**Proteome of vehicle-treated mouse CD8 T cells after 8 days in culture [1-428 of 6854]**

Mouse CD8 T cells were activated and expanded in culture for 8 days in the presence of DMSO, the solvent vehicle for the DOT1L inhibitor SGC-0946, and whole-cell lysates were analysed by label-free data-independent mass spectrometry. These cells serve as the control for pharmacological inhibition of the H3K79 methyltransferase DOT1L.

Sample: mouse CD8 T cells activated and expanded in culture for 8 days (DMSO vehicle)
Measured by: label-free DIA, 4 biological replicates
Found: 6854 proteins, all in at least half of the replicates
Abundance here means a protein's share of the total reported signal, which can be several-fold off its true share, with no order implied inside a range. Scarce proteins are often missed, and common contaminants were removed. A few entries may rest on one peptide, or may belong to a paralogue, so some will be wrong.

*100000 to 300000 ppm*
symbol,protein name
H2ax/H2ac21,Histone H2AX

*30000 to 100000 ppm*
gene,protein name
Actb/Actg1/Acta1,"Actin, cytoplasmic 1"
H3-5/H3c1/H3c2/…,Histone H3.3C
H4c1,Histone H4

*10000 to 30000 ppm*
gene,protein
Gapdh,Glyceraldehyde-3-phosphate dehydrogenase
H1-2/H1-3,Histone H1.2
H1-4,Histone H1.4
H2bc14/H2bc3/H2bc18,Histone H2B type 1-M
Ppia,Peptidyl-prolyl cis-trans isomerase A

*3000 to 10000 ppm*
gene,protein
Atp5f1a,"ATP synthase F(1) complex subunit alpha, mitochondrial"
Atp5f1b,"ATP synthase F(1) complex catalytic subunit beta, mitochondrial"
Coro1a,Coronin-1A
Eef1a1,Elongation factor 1-alpha 1
Eno1,Alpha-enolase
Gzmb,"Granzyme B(G,H)"
H1-5,Histone H1.5
H2ac4/H2ac6/H2ac7/…,Histone H2A type 1-B
Hsp90aa1/Hsp90ab1,Heat shock protein HSP 90-alpha
Hspa8,Heat shock cognate 71 kDa protein
Lcp1,Plastin-2
Mif,Macrophage migration inhibitory factor
Myh9,Myosin-9
Ran,GTP-binding nuclear protein Ran
Rps27a/Uba52,Ubiquitin-ribosomal protein eS31 fusion protein
Slc25a4/Slc25a5,ADP/ATP translocase 1
Tuba1c,Tubulin alpha-1C chain
Tuba3a/Tuba4a/Tuba1c/…,Tubulin alpha-3 chain
Tubb1/Tubb4b/Tubb5/…,Tubulin beta-1 chain
Tubb4b/Tubb5/Tubb2a/…,Tubulin beta-4B chain
Tubb5/Tubb2a/Tubb2b/…,Tubulin beta-5 chain
Vim,Vimentin

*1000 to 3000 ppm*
gene,protein name
Aldoa,Fructose-bisphosphate aldolase A
Anxa6,Annexin A6
Arhgdia,Rho GDP-dissociation inhibitor 1
Arhgdib,Rho GDP-dissociation inhibitor 2
Atp5mf,"ATP synthase F(0) complex subunit f, mitochondrial"
Atp5po,"ATP synthase peripheral stalk subunit OSCP, mitochondrial"
B2m,Beta-2-microglobulin
Cct8,T-complex protein 1 subunit theta
Cfl1,Cofilin-1
Cox4i1,"Cytochrome c oxidase subunit 4 isoform 1, mitochondrial"
Ddx39a/Ddx39b,ATP-dependent RNA helicase DDX39A
Eef2,Elongation factor 2
Eftud2/Eef2,116 kDa U5 small nuclear ribonucleoprotein component
Eif4a2/Eif4a1,Eukaryotic initiation factor 4A-II
Eif5a,Eukaryotic translation initiation factor 5A-1
Ezr/Msn/Rdx,Ezrin
Fbl,rRNA 2'-O-methyltransferase fibrillarin
Gemin5,Gem-associated protein 5
Gimap4,GTPase IMAP family member 4
Got2,"Aspartate aminotransferase, mitochondrial"
H1-1,Histone H1.1
H2-D1,"H-2 class I histocompatibility antigen, D-B alpha chain"
H2-K1,"H-2 class I histocompatibility antigen, K-B alpha chain"
H2ac20/Hist2h2aa1,Histone H2A type 2-C
Hmgb2,High mobility group protein B2
Hnrnpa2b1,Heterogeneous nuclear ribonucleoproteins A2/B1
Hnrnpm,Heterogeneous nuclear ribonucleoprotein M
Hnrnpu,Heterogeneous nuclear ribonucleoprotein U
Hsp90ab1,Heat shock protein HSP 90-beta
Hsp90b1,Endoplasmin
Hspa1l/Hspa2/Hspa8,Heat shock 70 kDa protein 1-like
Hspa2/Hspa8,Heat shock-related 70 kDa protein 2
Hspa5,Endoplasmic reticulum chaperone BiP
Hspa9,"Stress-70 protein, mitochondrial"
Hspd1,"60 kDa heat shock protein, mitochondrial"
Hspe1,"10 kDa heat shock protein, mitochondrial"
Ldha,L-lactate dehydrogenase A chain
Lgals1,Galectin-1
Lmnb1,Lamin-B1
Macroh2a1,Core histone macro-H2A.1
Mdh2,"Malate dehydrogenase, mitochondrial"
Mtco2,Cytochrome c oxidase subunit 2
Mycl,Protein L-Myc
Myl12b,Myosin regulatory light chain 12B
Myl6,Myosin light polypeptide 6
Ncl,Nucleolin
Nefh/Vim/Des/…,Neurofilament heavy polypeptide
Nme1/Nme2,Nucleoside diphosphate kinase A
Npm1,Nucleophosmin
Pcna,Proliferating cell nuclear antigen
Pdia3,Protein disulfide-isomerase A3
Pfn1,Profilin-1
Pgk1,Phosphoglycerate kinase 1
Pgk2/Pgk1,Phosphoglycerate kinase 2
Phb1,Prohibitin 1
Phb2,Prohibitin-2
Pkm,Pyruvate kinase PKM
Ppib,Peptidyl-prolyl cis-trans isomerase B
Prdx1,Peroxiredoxin-1
Ptprc,Receptor-type tyrosine-protein phosphatase C
Rac1/Rac2,Ras-related C3 botulinum toxin substrate 1
Rac2,Ras-related C3 botulinum toxin substrate 2
Rack1,Small ribosomal subunit protein RACK1
Rpl10a,Large ribosomal subunit protein uL1
Rpl12,Large ribosomal subunit protein uL11
Rpl18,Large ribosomal subunit protein eL18
Rpl27,Large ribosomal subunit protein eL27
Rpl27a,Large ribosomal subunit protein uL15
Rpl35a,Large ribosomal subunit protein eL33
Rpl4,Large ribosomal subunit protein uL4
Rpl6,Large ribosomal subunit protein eL6
Rpl7,Large ribosomal subunit protein uL30
Rpl7a,Large ribosomal subunit protein eL8
Rplp1,Large ribosomal subunit protein P1
Rplp2,Large ribosomal subunit protein P2
Rps13,Small ribosomal subunit protein uS15
Rps14,Small ribosomal subunit protein uS11
Rps15a,Small ribosomal subunit protein uS8
Rps18,Small ribosomal subunit protein uS13
Rps2,Small ribosomal subunit protein uS5
Rps25,Small ribosomal subunit protein eS25
Rps26,Small ribosomal subunit protein eS26
Rps3,Small ribosomal subunit protein uS3
Rps3a,Small ribosomal subunit protein eS1
Rps6,Small ribosomal subunit protein eS6
Rps8,Small ribosomal subunit protein eS8
Rps9,Small ribosomal subunit protein uS4
Rpsa,Small ribosomal subunit protein uS2
Sfn/Ywhag/Ywhae/…,14-3-3 protein sigma
Shmt2,"Serine hydroxymethyltransferase, mitochondrial"
Slc25a3,Solute carrier family 25 member 3
Slc25a5,ADP/ATP translocase 2
Srsf3,Serine/arginine-rich splicing factor 3
Srsf5/Srsf6/Srsf4,Serine/arginine-rich splicing factor 5
Tagln2,Transgelin-2
Thy1,Thy-1 membrane glycoprotein
Tkt,Transketolase
Tmpo,"Lamina-associated polypeptide 2, isoforms beta/delta/epsilon/gamma"
Tpm3/Tpm1,Tropomyosin alpha-3 chain
Tuba4a,Tubulin alpha-4A chain
Vcp,Transitional endoplasmic reticulum ATPase
Vdac2,Non-selective voltage-gated ion channel VDAC2
Ywhaz,14-3-3 protein zeta/delta

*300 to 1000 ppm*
gene,protein
Acaa2,"3-ketoacyl-CoA thiolase, mitochondrial"
Acadl,"Long-chain specific acyl-CoA dehydrogenase, mitochondrial"
Acat1,"Acetyl-CoA acetyltransferase, mitochondrial"
Aco2,"Aconitate hydratase, mitochondrial"
Actn4/Actn1,Alpha-actinin-4
Actr2,Actin-related protein 2
Actr3,Actin-related protein 3
Ahcy,Adenosylhomocysteinase
Akr1b1,Aldo-keto reductase family 1 member B1
Alyref,THO complex subunit 4
Anp32a/Anp32b,Acidic leucine-rich nuclear phosphoprotein 32 family member A
Anp32b,Acidic leucine-rich nuclear phosphoprotein 32 family member B
Anxa2,Annexin A2
Arf1,ADP-ribosylation factor 1
Arhgef1,Rho guanine nucleotide exchange factor 1
Arpc2,Actin-related protein 2/3 complex subunit 2
Arpc3,Actin-related protein 2/3 complex subunit 3
Arpc4,Actin-related protein 2/3 complex subunit 4
Arpc5,Actin-related protein 2/3 complex subunit 5
Ass1,Argininosuccinate synthase
Atic,Bifunctional purine biosynthesis protein ATIC
Atp1a1,Sodium/potassium-transporting ATPase subunit alpha-1
Atp1b3,Sodium/potassium-transporting ATPase subunit beta-3
Atp5f1c,"ATP synthase F(1) complex subunit gamma, mitochondrial"
Atp5f1d,"ATP synthase F(1) complex subunit delta, mitochondrial"
Atp5me,"ATP synthase F(0) complex subunit e, mitochondrial"
Atp5mg,"ATP synthase F(0) complex subunit g, mitochondrial"
Atp5pb,"ATP synthase peripheral stalk subunit b, mitochondrial"
Atp5pd,"ATP synthase peripheral stalk subunit d, mitochondrial"
Banf1,Barrier-to-autointegration factor
Bax,Apoptosis regulator BAX
Bdh1,"D-beta-hydroxybutyrate dehydrogenase, mitochondrial"
Cad,Multifunctional protein CAD
Calm1/Calm2/Calm3/…,Calmodulin-1
Calr,Calreticulin
Canx,Calnexin
Cap1,Adenylyl cyclase-associated protein 1
Capza1/Capza2,F-actin-capping protein subunit alpha-1
Capzb,F-actin-capping protein subunit beta
Cbx3/Cbx1,Chromobox protein homolog 3
Cct2,T-complex protein 1 subunit beta
Cct3,T-complex protein 1 subunit gamma
Cct4,T-complex protein 1 subunit delta
Cct6a,T-complex protein 1 subunit zeta
Cct7,T-complex protein 1 subunit eta
Cd3e,T-cell surface glycoprotein CD3 epsilon chain
Chmp4b,Charged multivesicular body protein 4b
Clic1,Chloride intracellular channel protein 1
Cltc,Clathrin heavy chain 1
Cndp2,Cytosolic non-specific dipeptidase
Coq6,"Ubiquinone biosynthesis monooxygenase COQ6, mitochondrial"
Cotl1,Coactosin-like protein
Cox5a,"Cytochrome c oxidase subunit 5A, mitochondrial"
Cox5b,"Cytochrome c oxidase subunit 5B, mitochondrial"
Cox6c,Cytochrome c oxidase subunit 6C
Cs,"Citrate synthase, mitochondrial"
Csk,Tyrosine-protein kinase CSK
Ctsd,Cathepsin D
Cyp51a1,Lanosterol 14-alpha demethylase
D1Pas1/Ddx17/Ddx5/…,Putative ATP-dependent RNA helicase Pl10
Ddost,Dolichyl-diphosphooligosaccharide--protein glycosyltransferase 48 kDa subunit
Ddx17/Ddx5,Probable ATP-dependent RNA helicase DDX17
Ddx21,Nucleolar RNA helicase 2
Ddx5,Probable ATP-dependent RNA helicase DDX5
Dlst,"Dihydrolipoyllysine-residue succinyltransferase component of 2-oxoglutarate dehydrogenase complex, mitochondrial"
Dpysl2,Dihydropyrimidinase-related protein 2
Eef1b,Elongation factor 1-beta
Eef1d,Elongation factor 1-delta
Eef1g,Elongation factor 1-gamma
Eif4a1,Eukaryotic initiation factor 4A-I
Eif4a3,Eukaryotic initiation factor 4A-III
Erap1,Endoplasmic reticulum aminopeptidase 1
Erp29,Endoplasmic reticulum resident protein 29
Esyt1,Extended synaptotagmin-1
Etfa,"Electron transfer flavoprotein subunit alpha, mitochondrial"
Etfb,Electron transfer flavoprotein subunit beta
Fau,Ubiquitin-like FUBI-ribosomal protein eS30 fusion protein
Fkbp1a,Peptidyl-prolyl cis-trans isomerase FKBP1A
G3bp1,Ras GTPase-activating protein-binding protein 1
Ganab,Neutral alpha-glucosidase AB
Gdi2,Rab GDP dissociation inhibitor beta
Glipr2,Golgi-associated plant pathogenesis-related protein 1
Glud1,"Glutamate dehydrogenase 1, mitochondrial"
Gnai2/Gnas/Gnal/…,Guanine nucleotide-binding protein G(i) subunit alpha-2
Gnb4/Gnb1/Gnb2/…,Guanine nucleotide-binding protein subunit beta-4
Gstp1,Glutathione S-transferase P 1
H1-3,Histone H1.3
H2-Q10/H2-D1/H2-K1/…,"H-2 class I histocompatibility antigen, Q10 alpha chain"
H2-Q7/H2-Q8,"H-2 class I histocompatibility antigen, Q7 alpha chain"
H2az1/H2az2,Histone H2A.Z
Hadha,"Trifunctional enzyme subunit alpha, mitochondrial"
Hdac1/Hdac2,Histone deacetylase 1
Hint1,Adenosine 5'-monophosphoramidase HINT1
Hm13,Signal peptide peptidase
Hmgb1,High mobility group protein B1
Hnrnpa1,Heterogeneous nuclear ribonucleoprotein A1
Hnrnpa3,Heterogeneous nuclear ribonucleoprotein A3
Hnrnpab,Heterogeneous nuclear ribonucleoprotein A/B
Hnrnpc,Heterogeneous nuclear ribonucleoproteins C1/C2
Hnrnpd,Heterogeneous nuclear ribonucleoprotein D0
Hnrnpf,Heterogeneous nuclear ribonucleoprotein F
Hnrnph1/Hnrnpf,Heterogeneous nuclear ribonucleoprotein H
Hnrnpk,Heterogeneous nuclear ribonucleoprotein K
Hnrnpl,Heterogeneous nuclear ribonucleoprotein L
Hp1bp3,Heterochromatin protein 1-binding protein 3
Hprt1,Hypoxanthine-guanine phosphoribosyltransferase
Idh3a,"Isocitrate dehydrogenase [NAD] subunit alpha, mitochondrial"
Idh3g,"Isocitrate dehydrogenase [NAD] subunit gamma 1, mitochondrial"
Ifitm2/Ifitm3,Interferon-induced transmembrane protein 2
Impdh2,Inosine-5'-monophosphate dehydrogenase 2
Iqgap2/Iqgap1,Ras GTPase-activating-like protein IQGAP2
Itgal,Integrin alpha-L
Khsrp,Far upstream element-binding protein 2
Kpna2,Importin subunit alpha-1
Kpnb1,Importin subunit beta-1
Lbr,Delta(14)-sterol reductase LBR
Lck/Hck/Fgr/…,Proto-oncogene tyrosine-protein kinase LCK
Lgals3,Galectin-3
Lgals3bp,Galectin-3-binding protein
Lrrc59,Leucine-rich repeat-containing protein 59
Lsp1,Lymphocyte-specific protein 1
Mcm2,DNA replication licensing factor MCM2
Mcm3,DNA replication licensing factor MCM3
Mcm5,DNA replication licensing factor MCM5
Mcm7,DNA replication licensing factor MCM7
Mdh1,"Malate dehydrogenase, cytoplasmic"
Me2,"NAD-dependent malic enzyme, mitochondrial"
Mki67,Proliferation marker protein Ki-67
Msn,Moesin
Mthfd1,"C-1-tetrahydrofolate synthase, cytoplasmic"
Mthfd1l,"Monofunctional C1-tetrahydrofolate synthase, mitochondrial"
Mybbp1a,Myb-binding protein 1A
Myh10/Myh9,Myosin-10
Myh11/Myh14/Myh9,Myosin-11
Myo1g,Unconventional myosin-Ig
Nmes1,Normal mucosa of esophagus-specific gene 1 protein
Nolc1,Nucleolar and coiled-body phosphoprotein 1
Nono,Non-POU domain-containing octamer-binding protein
Nop56,Nucleolar protein 56
Nop58,Nucleolar protein 58
Nup93,Nuclear pore complex protein Nup93
Ostf1,Osteoclast-stimulating factor 1
Oxct1,"Succinyl-CoA:3-ketoacid coenzyme A transferase 1, mitochondrial"
P4hb,Protein disulfide-isomerase
Pa2g4,Proliferation-associated protein 2G4
Pabpc1,Polyadenylate-binding protein 1
Park7,Parkinson disease protein 7 homolog
Pcbp1,Poly(rC)-binding protein 1
Pcbp2,Poly(rC)-binding protein 2
Pcbp3/Pcbp1/Pcbp2,Poly(rC)-binding protein 3
Pdha1,"Pyruvate dehydrogenase E1 component subunit alpha, somatic form, mitochondrial"
Pdia6,Protein disulfide-isomerase A6
Pgam1,Phosphoglycerate mutase 1
Pgd,"6-phosphogluconate dehydrogenase, decarboxylating"
Phgdh,D-3-phosphoglycerate dehydrogenase
Pld3,5'-3' exonuclease PLD3
Plp2,Proteolipid protein 2
Ppp1ca,Serine/threonine-protein phosphatase PP1-alpha catalytic subunit
Prdx4/Prdx1,Peroxiredoxin-4
Prdx6,Peroxiredoxin-6
Prps2/Prps1,Ribose-phosphate pyrophosphokinase 2
Psma1,Proteasome subunit alpha type-1
Psma4,Proteasome subunit alpha type-4
Psma6,Proteasome subunit alpha type-6
Psma7,Proteasome subunit alpha type-7
Psmb1,Proteasome subunit beta type-1
Psme1,Proteasome activator complex subunit 1
Ptbp1,Polypyrimidine tract-binding protein 1
Ptges3,Prostaglandin E synthase 3
Ptma,Prothymosin alpha
Ptpn6,Tyrosine-protein phosphatase non-receptor type 6
Ptprcap,Protein tyrosine phosphatase receptor type C-associated protein
Rab11b,Ras-related protein Rab-11B
Rab15,Ras-related protein Rab-15
Rab7a,Ras-related protein Rab-7a
Rab8a/Rab10/Rab8b/…,Ras-related protein Rab-8A
Ranbp1,Ran-specific GTPase-activating protein
Rap1a/Rap1b,Ras-related protein Rap-1A
Rbbp4/Rbbp7,Histone-binding protein RBBP4
Rbm3,RNA-binding protein 3
Rbm39,RNA-binding protein 39
Rbmxl1/Rbmx,"RNA binding motif protein, X-linked-like-1"
Rhoc/Rhoa,Rho-related GTP-binding protein RhoC
Rnps1,RNA-binding protein with serine-rich domain 1
Rpl10,Large ribosomal subunit protein uL16
Rpl11,Large ribosomal subunit protein uL5
Rpl13,Large ribosomal subunit protein eL13
Rpl13a,Large ribosomal subunit protein uL13
Rpl14,Large ribosomal subunit protein eL14
Rpl15,Large ribosomal subunit protein eL15
Rpl17,Large ribosomal subunit protein uL22
Rpl18a,Large ribosomal subunit protein eL20
Rpl19,Large ribosomal subunit protein eL19
Rpl21,Large ribosomal subunit protein eL21
Rpl22,Large ribosomal subunit protein eL22
Rpl23,Large ribosomal subunit protein uL14
Rpl23a,Large ribosomal subunit protein uL23
Rpl24,Large ribosomal subunit protein eL24
Rpl26,Large ribosomal subunit protein uL24
Rpl28,Large ribosomal subunit protein eL28
Rpl29,Large ribosomal subunit protein eL29
Rpl3,Large ribosomal subunit protein uL3
Rpl30,Large ribosomal subunit protein eL30
Rpl31,Large ribosomal subunit protein eL31
Rpl32,Large ribosomal subunit protein eL32
Rpl34,Large ribosomal subunit protein eL34
Rpl35,Large ribosomal subunit protein uL29
Rpl36,Large ribosomal subunit protein eL36
Rpl39,Large ribosomal subunit protein eL39
Rpl5,Large ribosomal subunit protein uL18
Rpl8,Large ribosomal subunit protein uL2
Rplp0,Large ribosomal subunit protein uL10
Rpn1,Dolichyl-diphosphooligosaccharide--protein glycosyltransferase subunit 1
Rpn2,Dolichyl-diphosphooligosaccharide--protein glycosyltransferase subunit 2
Rps11,Small ribosomal subunit protein uS17
Rps12,Small ribosomal subunit protein eS12
Rps15,Small ribosomal subunit protein uS19
Rps16,Small ribosomal subunit protein uS9
Rps17,Small ribosomal subunit protein eS17
Rps19,Small ribosomal subunit protein eS19
Rps20,Small ribosomal subunit protein uS10
Rps21,Small ribosomal subunit protein eS21
Rps23,Small ribosomal subunit protein uS12
Rps24,Small ribosomal subunit protein eS24
Rps27/Rps27l,Small ribosomal subunit protein eS27
Rps28,Small ribosomal subunit protein eS28
Rps4x,Small ribosomal subunit protein eS4
Rps5,Small ribosomal subunit protein uS7
Rps7,Small ribosomal subunit protein eS7
S100a6,Protein S100-A6
Samhd1,Deoxynucleoside triphosphate triphosphohydrolase SAMHD1
Sap18,Histone deacetylase complex subunit SAP18
Sdha,"Succinate dehydrogenase [ubiquinone] flavoprotein subunit, mitochondrial"
Sdhb,"Succinate dehydrogenase [ubiquinone] iron-sulfur subunit, mitochondrial"
Sec61b,Protein transport protein Sec61 subunit beta
Set,Protein SET
Sfpq/Nono,"Splicing factor, proline- and glutamine-rich"
Sh3bgrl3,SH3 domain-binding glutamic acid-rich-like protein 3
Slc39a8,Metal cation symporter ZIP8
Slc3a2,Amino acid transporter heavy chain SLC3A2
Snrpb,Small nuclear ribonucleoprotein-associated protein B
Snrpd1,Small nuclear ribonucleoprotein Sm D1
Snrpd3,Small nuclear ribonucleoprotein Sm D3
Snrpe,Small nuclear ribonucleoprotein E
Snrpg,Small nuclear ribonucleoprotein G
Sod1,Superoxide dismutase [Cu-Zn]
Sp100,Nuclear autoantigen Sp-100
Sp110,Sp110 nuclear body protein
Spcs3,Signal peptidase complex subunit 3
Sri,Sorcin
Srm,Spermidine synthase
Srrm2,Serine/arginine repetitive matrix protein 2
Srsf1,Serine/arginine-rich splicing factor 1
Srsf2,Serine/arginine-rich splicing factor 2
Srsf7,Serine/arginine-rich splicing factor 7
Ssrp1,FACT complex subunit SSRP1
Stat1,Signal transducer and activator of transcription 1
Stmn1/Stmn2,Stathmin
Stmn2,Stathmin-2
Sumo2/Sumo3,Small ubiquitin-related modifier 2
Surf4,Surfeit locus protein 4
Syncrip,Heterogeneous nuclear ribonucleoprotein Q
Tapbp,Tapasin
Tardbp,TAR DNA-binding protein 43
Tcp1,T-complex protein 1 subunit alpha
Tfrc,Transferrin receptor protein 1
Tmed5,Transmembrane emp24 domain-containing protein 5
Top2a,DNA topoisomerase 2-alpha
Tpi1,Triosephosphate isomerase
Tra2b,Transformer-2 protein homolog beta
Trap1,"Heat shock protein 75 kDa, mitochondrial"
Trim28,Transcription intermediary factor 1-beta
Tufm,"Elongation factor Tu, mitochondrial"
Txnl1,Thioredoxin-like protein 1
Uba1,Ubiquitin-like modifier-activating enzyme 1
Ube2n,Ubiquitin-conjugating enzyme E2 N
Uqcrb,Cytochrome b-c1 complex subunit 7
Uqcrc1,"Cytochrome b-c1 complex subunit 1, mitochondrial"
Vdac1,Non-selective voltage-gated ion channel VDAC1
Vdac3,Non-selective voltage-gated ion channel VDAC3
Wdr1,WD repeat-containing protein 1
Ywhae,14-3-3 protein epsilon
Ywhag/Ywhaq/Ywhah/…,14-3-3 protein gamma
Ywhah,14-3-3 protein eta

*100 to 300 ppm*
gene name,protein name
Arpc1b,Actin-related protein 2/3 complex subunit 1B
Bclaf1,Bcl-2-associated transcription factor 1
Dhx8/Dhx15,ATP-dependent RNA helicase DHX8
Fasn,Fatty acid synthase
Fermt3,Fermitin family homolog 3
Pdcd4,Programmed cell death protein 4
Pdia4,Protein disulfide-isomerase A4
Prdx3,"Thioredoxin-dependent peroxide reductase, mitochondrial"
Psmb10,Proteasome subunit beta type-10
Psme2,Proteasome activator complex subunit 2

Histones, actin, tubulins, chaperones and glycolytic enzymes dominate the top of the list, typical of proliferating lymphocytes. Granzyme B and the leukocyte proteins plastin-2 and coronin-1A are among the most abundant proteins, consistent with activated cytotoxic T cells.